== LY6K (Lymphocyte antigen 6K), Homo sapiens ==

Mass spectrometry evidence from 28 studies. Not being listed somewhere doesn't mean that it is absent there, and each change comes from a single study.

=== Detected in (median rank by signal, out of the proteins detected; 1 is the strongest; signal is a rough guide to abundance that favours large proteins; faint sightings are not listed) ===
- NT2-D1 cells	no. 1000 of 4800 (1 study)
- K029A cells	no. 1900 of 6300 (1 study)
- sperm	no. 2100 of 4500 (6 studies, 1100 to 2500)
- 143B cells	no. 2100 of 4500 (1 study)
- SK-MEL-147 cells	no. 3000 of 8000 (1 study)
- BLM cells	no. 3100 of 7700 (1 study)
- LPS141 cells	no. 2900 of 6600 (1 study)
- OVCAR-8 cells	no. 2900 of 6300 (2 studies, 2500 to 3400)
- A431 cells	no. 3600 of 7900 (1 study)
- LM3 cells	no. 3300 of 5300 (1 study)
- OECM-1 cells	no. 4100 of 6700 (1 study)
- cervical squamous cell carcinoma cells	no. 4300 of 6300 (1 study)
- NCI-H1568 cells	no. 4900 of 7200 (1 study)
- A375 cells	no. 5800 of 8500 (2 studies, 5300 to 6200)

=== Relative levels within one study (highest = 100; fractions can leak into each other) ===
- BT-549 cells 100, HCC1954 cells 53, HCC1569 cells 18, HCC70 cells 18, down to MCF7 cells 10
- HCC38 cells 100, SUM149PT cells 91, HCC1143 cells 80, BT-20 cells 51, down to MCF7 cells 15
- BT-549 cells 100, MDA-MB-468 cells 15, MDA-MB-231 cells 12, HCC1937 cells 12, down to HCC1599 cells 9
- SK-MEL-147 cells 100, BLM cells 92, A431 cells 78, LPS141 cells 25

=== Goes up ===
- elesclomol with CuCl2 vs vehicle (DMSO) [human HT-1080 fibrosarcoma cells]: 1.9x (n=3)
- chronic BRAF-inhibitor resistant vs parental, both DMSO-treated [human K029A melanoma cells]: 13000x (n=3)
- pitavastatin plus GGPP vs pitavastatin alone, in BRAF-inhibitor resistant cells [human K029A melanoma cells]: 1.8x (n=3)
- CL1-5 cell line vs CL1-0 cell line [membrane proteins from human lung adenocarcinoma cell lines]: quantified only in CL1-5 (n=3)

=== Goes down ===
- 22Rv1 prostate cancer cells vs benign RWPE-1 cells, both in MEM [human 22Rv1 prostate cancer cells vs human RWPE-1 benign prostate epithelial cells]: quantified only in RWPE-1 MEM (n=3)
- gefitinib (48 h) vs untreated, both with control siRNA [human A431 epidermoid carcinoma cells]: 1.7x (n=3)
- gefitinib (48 h) vs untreated, both with BCL6 siRNA [human A431 epidermoid carcinoma cells]: 1.4x (n=3)
- menadione vs untreated [human DU145 prostate cancer cells]: 1.5x (n=4)
- serum starvation (0.01% FBS, 1 day) vs complete medium [proliferative early-passage human IMR90 lung fibroblasts]: quantified only in untreated (n=3)
- iPSC 201B7 vs parental dermal fibroblasts [human induced pluripotent stem cells 201B7 vs human dermal fibroblasts HDF1388 in culture]: quantified only in Fibroblasts (n=3)
- pitavastatin (24 h) vs DMSO, in BRAF-inhibitor resistant cells [human K029A melanoma cells]: 2x (n=3)
- pitavastatin (24 h) vs DMSO, in LacZ-expressing cells [chronically BRAF-inhibitor adapted human K029A melanoma cells]: 1.5x (n=3)
- LNCaP prostate cancer cells vs benign RWPE-1 cells, both in MEM [human LNCaP prostate cancer cells vs human RWPE-1 benign prostate epithelial cells]: quantified only in RWPE-1 MEM (n=3)
- radioresistant vs parental (radiosensitive) [human MDA-MB-231 triple-negative breast cancer cells]: 5x (n=3)
- PC3 prostate cancer cells vs benign RWPE-1 cells, both in MEM [human PC3 prostate cancer cells vs human RWPE-1 benign prostate epithelial cells]: quantified only in RWPE-1 MEM (n=3)
- KSFM vs MEM culture medium in RWPE-1 cells [human RWPE-1 benign prostate epithelial cells]: 2.3x (n=3)